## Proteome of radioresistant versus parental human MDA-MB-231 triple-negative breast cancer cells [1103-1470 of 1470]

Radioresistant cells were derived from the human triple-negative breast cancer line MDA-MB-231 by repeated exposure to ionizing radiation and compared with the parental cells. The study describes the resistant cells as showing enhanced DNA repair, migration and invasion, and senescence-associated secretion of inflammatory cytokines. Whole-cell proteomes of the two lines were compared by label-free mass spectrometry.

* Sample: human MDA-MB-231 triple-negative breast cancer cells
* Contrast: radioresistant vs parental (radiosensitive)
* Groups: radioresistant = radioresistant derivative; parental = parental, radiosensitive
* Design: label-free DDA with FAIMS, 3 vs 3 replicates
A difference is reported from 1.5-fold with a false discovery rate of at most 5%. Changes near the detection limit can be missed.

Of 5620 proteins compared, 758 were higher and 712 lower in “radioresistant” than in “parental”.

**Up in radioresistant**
* Integral membrane protein 2B (ITM2B) [1.7x, 3/3 agree]
* Hepatocyte growth factor receptor (MET) [1.7x, 3/3 agree]
* Mothers against decapentaplegic homolog 3 (SMAD3) [1.7x, 3/3 agree]
* Protein ITPRID2 (ITPRID2) [1.7x, 3/3 agree]
* Very long chain fatty acid elongase 5 (ELOVL5) [1.7x, 3/3 agree]
* Proteasome activator complex subunit 1 (PSME1) [1.7x, 3/3 agree]
* Syntaxin-7 (STX7) [1.7x, 3/3 agree]
* Hydroxyacylglutathione hydrolase, mitochondrial (HAGH) [1.7x, 3/3 agree]
* Oxysterol-binding protein 1 (OSBP) [1.7x, 3/3 agree]
* Echinoderm microtubule-associated protein-like 4 (EML4) [1.7x, 3/3 agree]
* Phostensin (PPP1R18) [1.7x, 3/3 agree]
* PRA1 family protein 3 (ARL6IP5) [1.7x, 3/3 agree]
* Signal transducer and activator of transcription 6 (STAT6) [1.7x, 3/3 agree]
* Adapter SH3BGRL (SH3BGRL) [1.7x, 3/3 agree]
* Ras GTPase-activating protein 1 (RASA1) [1.7x, 3/3 agree]
* CTP synthase 2 (CTPS2) [1.7x, 3/3 agree]
* Staphylococcal nuclease domain-containing protein 1 (SND1) [1.7x, 3/3 agree]
* NAD(P)H oxidoreductase RTN4IP1, mitochondrial (RTN4IP1) [1.7x, 3/3 agree]
* NADH dehydrogenase [ubiquinone] 1 alpha subcomplex subunit 5 (NDUFA5) [1.7x, 3/3 agree]
* Disintegrin and metalloproteinase domain-containing protein 10 (ADAM10) [1.7x, 3/3 agree]
* GTP-binding protein Rheb (RHEB) [1.7x, 3/3 agree]
* HAUS augmin-like complex subunit 2 (HAUS2) [1.7x, 3/3 agree]
* Succinyl-CoA:3-ketoacid coenzyme A transferase 1, mitochondrial (OXCT1) [1.7x, 3/3 agree]
* Cellular tumor antigen p53 (TP53) [1.7x, 3/3 agree]
* Amyloid beta precursor like protein 2 (APLP2) [1.7x, 3/3 agree]
* Histidine--tRNA ligase, mitochondrial (HARS2) [1.7x, 3/3 agree]
* Speckle targeted PIP5K1A-regulated poly(A) polymerase (TUT1) [1.7x, 3/3 agree]
* CD63 antigen (CD63) [1.7x, 3/3 agree]
* Rho-associated protein kinase 1 (ROCK1) [1.7x, 3/3 agree]
* TRPM8 channel-associated factor 1 (TCAF1) [1.7x, 3/3 agree]
* Protein-tyrosine kinase 2-beta (PTK2B) [1.7x, 3/3 agree]
* BRCA2-interacting transcriptional repressor EMSY (EMSY) [1.7x, 3/3 agree]
* Carboxypeptidase D (CPD) [1.7x, 3/3 agree]
* CCR4-NOT transcription complex subunit 6-like (CNOT6L) [1.7x, 3/3 agree]
* Sideroflexin-3 (SFXN3) [1.7x, 3/3 agree]
* Isocitrate dehydrogenase [NAD] subunit alpha, mitochondrial (IDH3A) [1.7x, 3/3 agree]
* Syntaxin-3 (STX3) [1.7x, 3/3 agree]
* Vacuolar protein sorting-associated protein 51 homolog (VPS51) [1.7x, 3/3 agree]
* ATP synthase peripheral stalk subunit b, mitochondrial (ATP5PB) [1.7x, 3/3 agree]
* Cap-specific mRNA (nucleoside-2'-O-)-methyltransferase 1 (CMTR1) [1.7x, 3/3 agree]
* Protein FAM210A (FAM210A) [1.7x, 3/3 agree]
* Matrix metalloproteinase-14 (MMP14) [1.7x, 3/3 agree]
* F-actin-capping protein subunit beta (CAPZB) [1.7x, 3/3 agree]
* ATP synthase F(0) complex subunit k, mitochondrial (ATP5MK) [1.7x, 3/3 agree]
* N-myc-interactor (NMI) [1.7x, 3/3 agree]
* Unconventional myosin-VI (MYO6) [1.7x, 3/3 agree]
* Cdc42-interacting protein 4 (TRIP10) [1.7x, 3/3 agree]
* Multidrug resistance-associated protein 1 (ABCC1) [1.7x, 3/3 agree]
* Caspase-2 (CASP2) [1.7x, 3/3 agree]
* Stromal interaction molecule 1 (STIM1) [1.7x, 3/3 agree]
* Serine/threonine-protein kinase 10 (STK10) [1.6x, 3/3 agree]
* Tubulin alpha-4A chain (TUBA4A) [1.6x, 3/3 agree]
* Fatty acid CoA ligase Acsl3 (ACSL3) [1.6x, 3/3 agree]
* [Pyruvate dehydrogenase [acetyl-transferring]]-phosphatase 1, mitochondrial (PDP1) [1.6x, 3/3 agree]
* Phosphatidylserine synthase 2 (PTDSS2) [1.6x, 3/3 agree]
* Cyclin-dependent kinase 5 (CDK5) [1.6x, 3/3 agree]
* ADP-ribose glycohydrolase OARD1 (OARD1) [1.6x, 3/3 agree]
* Glutamine--fructose-6-phosphate aminotransferase [isomerizing] 1 (GFPT1) [1.6x, 3/3 agree]
* 2-iminobutanoate/2-iminopropanoate deaminase (RIDA) [1.6x, 3/3 agree]
* Charged multivesicular body protein 1b (CHMP1B) [1.6x, 3/3 agree]
* Probable E3 ubiquitin-protein ligase IRF2BPL (IRF2BPL) [1.6x, 3/3 agree]
* Catalase (CAT) [1.6x, 3/3 agree]
* DCC-interacting protein 13-alpha (APPL1) [1.6x, 3/3 agree]
* All-trans retinoic acid-induced differentiation factor (ATRAID) [1.6x, 3/3 agree]
* Presequence protease, mitochondrial (PITRM1) [1.6x, 3/3 agree]
* Pyridoxine-5'-phosphate oxidase (PNPO) [1.6x, 3/3 agree]
* Nicotinamide phosphoribosyltransferase (NAMPT) [1.6x, 3/3 agree]
* GRIP and coiled-coil domain-containing protein 2 (GCC2) [1.6x, 3/3 agree]
* Annexin A2 (ANXA2) [1.6x, 3/3 agree]
* Transcription elongation factor A protein 1 (TCEA1) [1.6x, 3/3 agree]
* ATP synthase F(1) complex subunit epsilon, mitochondrial (ATP5F1E) [1.6x, 3/3 agree]
* Nicotinamide/nicotinic acid mononucleotide adenylyltransferase 1 (NMNAT1) [1.6x, 3/3 agree]
* Alpha-enolase (ENO1) [1.6x, 3/3 agree]
* E3 SUMO-protein ligase RanBP2 (RANBP2) [1.6x, 3/3 agree]
* Beta-glucuronidase (GUSB) [1.6x, 3/3 agree]
* Ubiquitin-conjugating enzyme E2 variant 3 (UEVLD) [1.6x, 3/3 agree]
* Vacuolar-sorting protein SNF8 (SNF8) [1.6x, 3/3 agree]
* Immortalization up-regulated protein (IMUP) [1.6x, 3/3 agree]
* ATP synthase F(1) complex subunit alpha, mitochondrial (ATP5F1A) [1.6x, 3/3 agree]
* Serine/threonine-protein kinase TBK1 (TBK1) [1.6x, 3/3 agree]
* Mitochondrial carnitine/acylcarnitine carrier protein (SLC25A20) [1.6x, 3/3 agree]
* Myoferlin (MYOF) [1.6x, 3/3 agree]
* Erlin-2 (ERLIN2) [1.6x, 3/3 agree]
* Guanine nucleotide-binding protein G(i) subunit alpha-2 (GNAI2) [1.6x, 3/3 agree]
* Microtubule-associated protein 4 (MAP4) [1.6x, 3/3 agree]
* Formin-like protein 1 (FMNL1) [1.6x, 3/3 agree]
* Integrin beta-1 (ITGB1) [1.6x, 3/3 agree]
* Homeobox protein cut-like 1 (CUX1) [1.6x, 3/3 agree]
* Caveolae-associated protein 1 (CAVIN1) [1.6x, 3/3 agree]
* PDZ and LIM domain protein 1 (PDLIM1) [1.6x, 3/3 agree]
* [F-actin]-monooxygenase MICAL2 (MICAL2) [1.6x, 3/3 agree]
* Gamma-soluble NSF attachment protein (NAPG) [1.6x, 3/3 agree]
* RNA-binding protein 3 (RBM3) [1.6x, 3/3 agree]
* Cytoplasmic dynein 1 intermediate chain 2 (DYNC1I2) [1.6x, 3/3 agree]
* Serine/threonine-protein kinase TAO1 (TAOK1) [1.6x, 3/3 agree]
* NADH dehydrogenase [ubiquinone] 1 alpha subcomplex subunit 2 (NDUFA2) [1.6x, 3/3 agree]
* Vesicular integral-membrane protein VIP36 (LMAN2) [1.6x, 3/3 agree]
* Actin-related protein 2/3 complex subunit 1B (ARPC1B) [1.6x, 3/3 agree]
* Ras-related protein Rab-5B (RAB5B) [1.6x, 3/3 agree]
* DDB1- and CUL4-associated factor 6 (DCAF6) [1.6x, 3/3 agree]
* Retinol dehydrogenase 14 (RDH14) [1.6x, 3/3 agree]
* Spectrin alpha chain, non-erythrocytic 1 (SPTAN1) [1.6x, 3/3 agree]
* Transmembrane protein 205 (TMEM205) [1.6x, 3/3 agree]
* Spectrin beta chain, non-erythrocytic 1 (SPTBN1) [1.6x, 3/3 agree]
* Valine--tRNA ligase (VARS1) [1.6x, 3/3 agree]
* Cyclin-G-associated kinase (GAK) [1.6x, 3/3 agree]
* Protein FAM114A2 (FAM114A2) [1.6x, 3/3 agree]
* Ankyrin repeat and SAM domain-containing protein 1A (ANKS1A) [1.6x, 3/3 agree]
* Protection of telomeres protein 1 (POT1) [1.6x, 3/3 agree]
* Mitochondrial import inner membrane translocase subunit Tim17-B (TIMM17B) [1.6x, 3/3 agree]
* Carbonic anhydrase 13 (CA13) [1.6x, 3/3 agree]
* Nuclear receptor-binding protein (NRBP1) [1.6x, 3/3 agree]
* Calcium-binding protein 39 (CAB39) [1.6x, 3/3 agree]
* Beta-1,4-galactosyltransferase 1 (B4GALT1) [1.6x, 3/3 agree]
* Mitochondrial import receptor subunit TOM7 homolog (TOMM7) [1.6x, 3/3 agree]
* Uncharacterized protein C6orf47 (C6orf47) [1.6x, 3/3 agree]
* Complex I assembly factor ACAD9, mitochondrial (ACAD9) [1.6x, 3/3 agree]
* Acetyl-coenzyme A transporter 1 (SLC33A1) [1.6x, 3/3 agree]
* NEDD4-binding protein 1 (N4BP1) [1.6x, 3/3 agree]
* Zyxin (ZYX) [1.6x, 3/3 agree]
* Protein kinase C alpha type (PRKCA) [1.6x, 3/3 agree]
* Zinc finger CCCH-type antiviral protein 1 (ZC3HAV1) [1.6x, 3/3 agree]
* Deubiquitinating protein VCPIP1 (VCPIP1) [1.6x, 3/3 agree]
* Methyl-CpG-binding protein 2 (MECP2) [1.6x, 3/3 agree]
* PALM2-AKAP2 fusion protein (PALM2AKAP2) [1.6x, 3/3 agree]
* SUZ RNA-binding domain-containing (SZRD1) [1.6x, 3/3 agree]
* Cytosolic iron-sulfur assembly component 2A (CIAO2A) [1.6x, 3/3 agree]
* Ubiquitin-protein ligase E3C (UBE3C) [1.6x, 3/3 agree]
* Mitochondrial carrier homolog 1 (MTCH1) [1.6x, 3/3 agree]
* Maspardin (SPG21) [1.6x, 3/3 agree]
* Brain acid soluble protein 1 (BASP1) [1.6x, 3/3 agree]
* Leucine zipper protein 1 (LUZP1) [1.6x, 3/3 agree]
* Ras-related protein Rab-10 (RAB10) [1.6x, 3/3 agree]
* GRIP1-associated protein 1 (GRIPAP1) [1.6x, 3/3 agree]
* 5'-nucleotidase domain-containing protein 1 (NT5DC1) [1.6x, 3/3 agree]
* Forkhead box protein P4 (FOXP4) [1.6x, 3/3 agree]
* Protein diaphanous homolog 1 (DIAPH1) [1.6x, 3/3 agree]
* Serine protease HTRA2, mitochondrial (HTRA2) [1.6x, 3/3 agree]
* Glycerol-3-phosphate dehydrogenase 1-like protein (GPD1L) [1.6x, 3/3 agree]
* Tubulin-specific chaperone D (TBCD) [1.6x, 3/3 agree]
* V-type proton ATPase subunit G 1 (ATP6V1G1) [1.6x, 3/3 agree]
* Echinoderm microtubule-associated protein-like 3 (EML3) [1.6x, 3/3 agree]
* Tumor necrosis factor alpha-induced protein 8 (TNFAIP8) [1.6x, 3/3 agree]
* Serine/threonine-protein kinase WNK1 (WNK1) [1.6x, 3/3 agree]
* Charged multivesicular body protein 2a (CHMP2A) [1.6x, 3/3 agree]
* Glucosamine-6-phosphate deaminase 2 (GNPDA2) [1.6x, 3/3 agree]
* COMM domain-containing protein 4 (COMMD4) [1.6x, 3/3 agree]
* G patch domain-containing protein 11 (GPATCH11) [1.6x, 3/3 agree]
* DIS3-like exonuclease 2 (DIS3L2) [1.6x, 3/3 agree]
* NAD(P) transhydrogenase, mitochondrial (NNT) [1.5x, 3/3 agree]
* Centrosome-associated protein CEP250 (CEP250) [1.5x, 3/3 agree]
* Rho GTPase-activating protein 18 (ARHGAP18) [1.5x, 3/3 agree]
* Nucleoporin NUP35 (NUP35) [1.5x, 3/3 agree]
* Obg-like ATPase 1 (OLA1) [1.5x, 3/3 agree]
* E3 UFM1-protein ligase 1 (UFL1) [1.5x, 3/3 agree]
* Actin-binding LIM protein 1 (ABLIM1) [1.5x, 3/3 agree]
* Transforming acidic coiled-coil-containing protein 1 (TACC1) [1.5x, 3/3 agree]
* Aldehyde dehydrogenase, mitochondrial (ALDH2) [1.5x, 3/3 agree]
* Autophagy protein 5 (ATG5) [1.5x, 3/3 agree]
* Protein kinase C delta type (PRKCD) [1.5x, 3/3 agree]
* WW domain-binding protein 2 (WBP2) [1.5x, 3/3 agree]
* Septin-9 (SEPTIN9) [1.5x, 3/3 agree]
* Integrin alpha-V (ITGAV) [1.5x, 3/3 agree]
* General transcription factor II-I (GTF2I) [1.5x, 3/3 agree]
* Guanine nucleotide-binding protein G(i) subunit alpha-3 (GNAI3) [1.5x, 3/3 agree]
* Lanosterol 14-alpha demethylase (CYP51A1) [1.5x, 3/3 agree]
* Citrate synthase, mitochondrial (CS) [1.5x, 3/3 agree]
* Glycylpeptide N-tetradecanoyltransferase 2 (NMT2) [1.5x, 3/3 agree]
* Trafficking protein particle complex subunit 13 (TRAPPC13) [1.5x, 3/3 agree]
* ATP synthase F(1) complex subunit beta, mitochondrial (ATP5F1B) [1.5x, 3/3 agree]
* Interferon-inducible double-stranded RNA-dependent protein kinase activator A (PRKRA) [1.5x, 3/3 agree]
* Angiogenic factor with G patch and FHA domains 1 (AGGF1) [1.5x, 3/3 agree]
* Trans-Golgi network integral membrane protein 2 (TGOLN2) [1.5x, 3/3 agree]
* Up-regulator of cell proliferation (URGCP) [1.5x, 3/3 agree]
* Plectin (PLEC) [1.5x, 3/3 agree]
* Lathosterol oxidase (SC5D) [1.5x, 3/3 agree]
* UTP--glucose-1-phosphate uridylyltransferase (UGP2) [1.5x, 3/3 agree]
* Rho GTPase-activating protein 12 (ARHGAP12) [1.5x, 3/3 agree]
* U2 small nuclear ribonucleoprotein A' (SNRPA1) [1.5x, 3/3 agree]
* Pyruvate dehydrogenase phosphatase regulatory subunit, mitochondrial (PDPR) [1.5x, 3/3 agree]
* DNA excision repair protein ERCC-6-like (ERCC6L) [1.5x, 3/3 agree]
* Esterase OVCA2 (OVCA2) [1.5x, 3/3 agree]
* Ribosome-recycling factor, mitochondrial (MRRF) [1.5x, 3/3 agree]
* Stromal membrane-associated protein 2 (SMAP2) [1.5x, 3/3 agree]
* Solute carrier family 2, facilitated glucose transporter member 1 (SLC2A1) [1.5x, 3/3 agree]
* Protein YIPF3 (YIPF3) [1.5x, 3/3 agree]
* Pseudouridylate synthase 7 homolog (PUS7) [1.5x, 3/3 agree]
* Hypoxanthine-guanine phosphoribosyltransferase (HPRT1) [1.5x, 3/3 agree]
* NEDD4-like E3 ubiquitin-protein ligase WWP2 (WWP2) [1.5x, 3/3 agree]
* RAB11-binding protein RELCH (RELCH) [1.5x, 3/3 agree]
* Chloride intracellular channel protein 4 (CLIC4) [1.5x, 3/3 agree]
* FAS-associated factor 2 (FAF2) [1.5x, 3/3 agree]
* Thymidylate kinase (DTYMK) [1.5x, 3/3 agree]
* Ubiquitin carboxyl-terminal hydrolase 9X (USP9X) [1.5x, 3/3 agree]
* Protein mono-ADP-ribosyltransferase PARP4 (PARP4) [1.5x, 3/3 agree]
* Ubiquitin-associated protein 2 (UBAP2) [1.5x, 3/3 agree]
* Nuclear envelope integral membrane protein 1 (NEMP1) [1.5x, 3/3 agree]
* V-type proton ATPase subunit E 1 (ATP6V1E1) [1.5x, 3/3 agree]
* Phosphoacetylglucosamine mutase (PGM3) [1.5x, 3/3 agree]
* Emerin (EMD) [1.5x, 3/3 agree]
* Exocyst complex component 2 (EXOC2) [1.5x, 3/3 agree]
* Discoidin, CUB and LCCL domain-containing protein 2 (DCBLD2) [1.5x, 3/3 agree]
* Filamin-C (FLNC) [1.5x, 3/3 agree]
* Phenylalanine--tRNA ligase alpha subunit (FARSA) [1.5x, 3/3 agree]
* Protein O-GlcNAcase (OGA) [1.5x, 3/3 agree]
* Transketolase (TKT) [1.5x, 3/3 agree]
* Protein N-terminal asparagine amidohydrolase (NTAN1) [1.5x, 3/3 agree]
* Puromycin-sensitive aminopeptidase (NPEPPS) [1.5x, 3/3 agree]
* NBAS subunit of NRZ tethering complex (NBAS) [1.5x, 3/3 agree]

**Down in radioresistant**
* Large ribosomal subunit protein eL43 (RPL37A) [1.7x, 3/3 agree]
* Transcriptional enhancer factor TEF-3 (TEAD4) [1.7x, 3/3 agree]
* Regulation of nuclear pre-mRNA domain-containing protein 2 (RPRD2) [1.7x, 3/3 agree]
* Glutaminase liver isoform, mitochondrial (GLS2) [1.7x, 3/3 agree]
* Ribosomal protein S6 kinase alpha-5 (RPS6KA5) [1.7x, 3/3 agree]
* Guanine nucleotide-binding protein subunit beta-4 (GNB4) [1.7x, 3/3 agree]
* RNA-binding protein 4B (RBM4B) [1.7x, 3/3 agree]
* Interferon-related developmental regulator 2 (IFRD2) [1.7x, 3/3 agree]
* Sodium bicarbonate cotransporter 3 (SLC4A7) [1.7x, 3/3 agree]
* Exosome complex component RRP42 (EXOSC7) [1.7x, 3/3 agree]
* Protein C-ets-1 (ETS1) [1.7x, 3/3 agree]
* Sphingolipid delta(4)-desaturase DES1 (DEGS1) [1.7x, 3/3 agree]
* Nucleosome assembly protein 1-like 1 (NAP1L1) [1.7x, 3/3 agree]
* tRNA (adenine(58)-N(1))-methyltransferase catalytic subunit TRMT61A (TRMT61A) [1.7x, 3/3 agree]
* Probable ATP-dependent RNA helicase DDX47 (DDX47) [1.7x, 3/3 agree]
* Protein YIF1B (YIF1B) [1.7x, 3/3 agree]
* Serine/threonine-protein kinase Nek7 (NEK7) [1.6x, 3/3 agree]
* Regulation of nuclear pre-mRNA domain-containing protein 1B (RPRD1B) [1.6x, 3/3 agree]
* WD repeat-containing protein 26 (WDR26) [1.6x, 3/3 agree]
* Annexin A3 (ANXA3) [1.6x, 3/3 agree]
* Proteasome activator complex subunit 3 (PSME3) [1.6x, 3/3 agree]
* Kinesin-like protein KIF15 (KIF15) [1.6x, 3/3 agree]
* Mitochondrial fission process protein 1 (MTFP1) [1.6x, 3/3 agree]
* YTH domain-containing family protein 1 (YTHDF1) [1.6x, 3/3 agree]
* Protein CIP2A (CIP2A) [1.6x, 3/3 agree]
* Syndecan-4 (SDC4) [1.6x, 3/3 agree]
* Small ribosomal subunit protein uS12 (RPS23) [1.6x, 3/3 agree]
* Transcription factor MafF (MAFF) [1.6x, 3/3 agree]
* Protein transport protein Sec24D (SEC24D) [1.6x, 3/3 agree]
* Histone-lysine N-methyltransferase NSD2 (NSD2) [1.6x, 3/3 agree]
* Protein arginine N-methyltransferase 5 (PRMT5) [1.6x, 3/3 agree]
* Vesicle-trafficking protein SEC22b (SEC22B) [1.6x, 3/3 agree]
* ATP-dependent RNA helicase DDX42 (DDX42) [1.6x, 3/3 agree]
* Nucleolar pre-ribosomal-associated protein 1 (URB1) [1.6x, 3/3 agree]
* Prolyl 3-hydroxylase 1 (P3H1) [1.6x, 3/3 agree]
* Cartilage-associated protein (CRTAP) [1.6x, 3/3 agree]
* Serine palmitoyltransferase 1 (SPTLC1) [1.6x, 3/3 agree]
* Pogo transposable element with ZNF domain (POGZ) [1.6x, 3/3 agree]
* GDP-fucose protein O-fucosyltransferase 1 (POFUT1) [1.6x, 3/3 agree]
* Nucleoporin p58/p45 (NUP58) [1.6x, 3/3 agree]
* SUMO-activating enzyme subunit 2 (UBA2) [1.6x, 3/3 agree]
* Major prion protein (PRNP) [1.6x, 3/3 agree]
* 5'-nucleotidase domain-containing protein 2 (NT5DC2) [1.6x, 3/3 agree]
* Small nuclear ribonucleoprotein-associated proteins B and B' (SNRPB) [1.6x, 3/3 agree]
* Exosome complex component RRP46 (EXOSC5) [1.6x, 3/3 agree]
* Dehydrogenase/reductase SDR family member 7B (DHRS7B) [1.6x, 3/3 agree]
* Eukaryotic translation initiation factor 2 subunit 3 (EIF2S3) [1.6x, 3/3 agree]
* THAP domain-containing protein 11 (THAP11) [1.6x, 3/3 agree]
* ATPase family gene 2 protein homolog A (AFG2A) [1.6x, 3/3 agree]
* Nuclear receptor corepressor 2 (NCOR2) [1.6x, 3/3 agree]
* Anaphase-promoting complex subunit 1 (ANAPC1) [1.6x, 3/3 agree]
* ADP-ribose pyrophosphatase, mitochondrial (NUDT9) [1.6x, 3/3 agree]
* Krueppel-like factor 16 (KLF16) [1.6x, 3/3 agree]
* Tonsoku-like protein (TONSL) [1.6x, 3/3 agree]
* Cold-inducible RNA-binding protein (CIRBP) [1.6x, 3/3 agree]
* Bleomycin hydrolase (BLMH) [1.6x, 3/3 agree]
* Transcriptional repressor CTCF (CTCF) [1.6x, 3/3 agree]
* Mediator of RNA polymerase II transcription subunit 27 (MED27) [1.6x, 3/3 agree]
* Fermitin family homolog 2 (FERMT2) [1.6x, 3/3 agree]
* Protein kinase C iota type (PRKCI) [1.6x, 3/3 agree]
* RNA-binding protein EWS (EWSR1) [1.6x, 3/3 agree]
* 2-(3-amino-3-carboxypropyl)histidine synthase subunit 1 (DPH1) [1.6x, 3/3 agree]
* Transcription elongation factor SPT5 (SUPT5H) [1.6x, 3/3 agree]
* DNA polymerase delta subunit 3 (POLD3) [1.6x, 3/3 agree]
* Translation initiation factor eIF2B subunit beta (EIF2B2) [1.6x, 3/3 agree]
* CDGSH iron-sulfur domain-containing protein 2 (CISD2) [1.6x, 3/3 agree]
* Peroxisomal membrane protein PEX13 (PEX13) [1.6x, 3/3 agree]
* Upstream stimulatory factor 2 (USF2) [1.6x, 3/3 agree]
* Thioredoxin-like protein 4A (TXNL4A) [1.6x, 3/3 agree]
* tRNA wybutosine-synthesizing protein 4 (LCMT2) [1.6x, 3/3 agree]
* Ubiquitin-conjugating enzyme E2 C (UBE2C) [1.6x, 3/3 agree]
* Syntaxin-17 (STX17) [1.6x, 3/3 agree]
* Dedicator of cytokinesis protein 1 (DOCK1) [1.6x, 3/3 agree]
* Small integral membrane protein 12 (SMIM12) [1.6x, 3/3 agree]
* Nuclear factor NF-kappa-B p105 subunit (NFKB1) [1.6x, 3/3 agree]
* Hydroxyacyl-coenzyme A dehydrogenase, mitochondrial (HADH) [1.6x, 3/3 agree]
* Small nuclear ribonucleoprotein E (SNRPE) [1.6x, 3/3 agree]
* Integrator complex subunit 8 (INTS8) [1.6x, 3/3 agree]
* Membrane-associated progesterone receptor component 2 (PGRMC2) [1.6x, 3/3 agree]
* E3 ubiquitin-protein ligase UBR5 (UBR5) [1.6x, 3/3 agree]
* E3 SUMO-protein ligase CBX4 (CBX4) [1.6x, 3/3 agree]
* Cyclin-dependent kinase 9 (CDK9) [1.6x, 3/3 agree]
* Small nuclear ribonucleoprotein Sm D3 (SNRPD3) [1.6x, 3/3 agree]
* 28S rRNA (cytosine(4447)-C(5))-methyltransferase (NOP2) [1.6x, 3/3 agree]
* E3 ubiquitin-protein ligase AMFR (AMFR) [1.6x, 3/3 agree]
* Estradiol 17-beta-dehydrogenase 11 (HSD17B11) [1.6x, 3/3 agree]
* tRNA (adenine(58)-N(1))-methyltransferase non-catalytic subunit TRM6 (TRMT6) [1.6x, 3/3 agree]
* Heparan sulfate 2-O-sulfotransferase 1 (HS2ST1) [1.6x, 3/3 agree]
* La-related protein 4 (LARP4) [1.6x, 3/3 agree]
* Centromere protein Q (CENPQ) [1.6x, 3/3 agree]
* Mediator of RNA polymerase II transcription subunit 17 (MED17) [1.6x, 3/3 agree]
* Thymidylate synthase (TYMS) [1.6x, 3/3 agree]
* Ferroptosis suppressor protein 1 (AIFM2) [1.6x, 3/3 agree]
* Cleavage stimulation factor subunit 1 (CSTF1) [1.6x, 3/3 agree]
* Chaperone Ric-8A (RIC8A) [1.6x, 3/3 agree]
* RecQ-mediated genome instability protein 1 (RMI1) [1.6x, 3/3 agree]
* Guanine nucleotide-binding protein subunit beta-like protein 1 (GNB1L) [1.6x, 3/3 agree]
* DNA methyltransferase 1-associated protein 1 (DMAP1) [1.6x, 3/3 agree]
* Epoxide hydrolase 1 (EPHX1) [1.6x, 3/3 agree]
* Serine/threonine-protein kinase 24 (STK24) [1.6x, 3/3 agree]
* E3 ubiquitin-protein ligase UHRF1 (UHRF1) [1.5x, 3/3 agree]
* N-alpha-acetyltransferase 40 (NAA40) [1.5x, 3/3 agree]
* Calponin-3 (CNN3) [1.5x, 3/3 agree]
* Cell division cycle 5-like protein (CDC5L) [1.5x, 3/3 agree]
* Bystin (BYSL) [1.5x, 3/3 agree]
* Nonsense-mediated mRNA decay factor SMG8 (SMG8) [1.5x, 3/3 agree]
* Importin-9 (IPO9) [1.5x, 3/3 agree]
* Eukaryotic translation initiation factor 5A-2 (EIF5A2) [1.5x, 3/3 agree]
* WD repeat-containing protein 75 (WDR75) [1.5x, 3/3 agree]
* Protein jagunal homolog 1 (JAGN1) [1.5x, 3/3 agree]
* DNA topoisomerase 3-beta-1 (TOP3B) [1.5x, 3/3 agree]
* Transcription initiation factor IIB (GTF2B) [1.5x, 3/3 agree]
* Cytospin-A (SPECC1L) [1.5x, 3/3 agree]
* Raftlin (RFTN1) [1.5x, 3/3 agree]
* MMS19 nucleotide excision repair protein homolog (MMS19) [1.5x, 3/3 agree]
* Nucleolar and spindle-associated protein 1 (NUSAP1) [1.5x, 3/3 agree]
* Pre-mRNA-splicing factor CWC22 homolog (CWC22) [1.5x, 3/3 agree]
* Protocadherin Fat 1 (FAT1) [1.5x, 3/3 agree]
* DNA ligase 1 (LIG1) [1.5x, 3/3 agree]
* Small EDRK-rich factor 2 (SERF2) [1.5x, 3/3 agree]
* Signal recognition particle receptor subunit alpha (SRPRA) [1.5x, 3/3 agree]
* Actin-like protein 6A (ACTL6A) [1.5x, 3/3 agree]
* DNA-directed RNA polymerase III subunit RPC7 (POLR3G) [1.5x, 3/3 agree]
* Exosome complex component RRP4 (EXOSC2) [1.5x, 3/3 agree]
* Targeting protein for Xklp2 (TPX2) [1.5x, 3/3 agree]
* Rho GTPase-activating protein 29 (ARHGAP29) [1.5x, 3/3 agree]
* TNF receptor-associated factor 2 (TRAF2) [1.5x, 3/3 agree]
* SEC14-like protein 2 (SEC14L2) [1.5x, 3/3 agree]
* SUMO-activating enzyme subunit 1 (SAE1) [1.5x, 3/3 agree]
* Melanoma inhibitory activity protein 2 (MIA2) [1.5x, 3/3 agree]
* Telomere length regulation protein TEL2 homolog (TELO2) [1.5x, 3/3 agree]
* L-aminoadipate-semialdehyde dehydrogenase-phosphopantetheinyl transferase (AASDHPPT) [1.5x, 3/3 agree]
* Nuclear receptor coactivator 5 (NCOA5) [1.5x, 3/3 agree]
* RNA-binding protein PNO1 (PNO1) [1.5x, 3/3 agree]
* TRAF-type zinc finger domain-containing protein 1 (TRAFD1) [1.5x, 3/3 agree]
* Protein O-glucosyltransferase 1 (POGLUT1) [1.5x, 3/3 agree]
* Paired amphipathic helix protein Sin3b (SIN3B) [1.5x, 3/3 agree]
* tRNA (34-2'-O)-methyltransferase regulator WDR6 (WDR6) [1.5x, 3/3 agree]
* Thioredoxin domain-containing protein 9 (TXNDC9) [1.5x, 3/3 agree]
* DNA-directed RNA polymerase III subunit RPC2 (POLR3B) [1.5x, 3/3 agree]
* RNA-binding protein 8A (RBM8A) [1.5x, 3/3 agree]
* Mini-chromosome maintenance complex-binding protein (MCMBP) [1.5x, 3/3 agree]
* Serine/threonine-protein phosphatase 6 regulatory subunit 1 (PPP6R1) [1.5x, 3/3 agree]
* Mitochondrial ornithine transporter 1 (SLC25A15) [1.5x, 3/3 agree]
* General transcription and DNA repair factor IIH helicase subunit XPD (ERCC2) [1.5x, 3/3 agree]
* Calmodulin-regulated spectrin-associated protein 2 (CAMSAP2) [1.5x, 3/3 agree]
* Retinoblastoma-binding protein 5 (RBBP5) [1.5x, 3/3 agree]
* DNA polymerase epsilon catalytic subunit A (POLE) [1.5x, 3/3 agree]
* Eukaryotic translation initiation factor 3 subunit J (EIF3J) [1.5x, 3/3 agree]
* DNA-directed RNA polymerases I, II, and III subunit RPABC4 (POLR2K) [1.5x, 3/3 agree]
* Small ribosomal subunit protein eS26 (RPS26) [1.5x, 3/3 agree]
* Cysteine--tRNA ligase, cytoplasmic (CARS1) [1.5x, 3/3 agree]
* Spliceosome RNA helicase DDX39B (DDX39B) [1.5x, 3/3 agree]
* E3 ubiquitin-protein ligase Itchy homolog (ITCH) [1.5x, 3/3 agree]
* ATP-dependent RNA helicase DDX18 (DDX18) [1.5x, 3/3 agree]
* Transcription factor BTF3 (BTF3) [1.5x, 3/3 agree]
* Cyclin-dependent kinase 6 (CDK6) [1.5x, 3/3 agree]
* Endothelial protein C receptor (PROCR) [1.5x, 3/3 agree]
* 2-hydroxyacyl-CoA lyase 2 (ILVBL) [1.5x, 3/3 agree]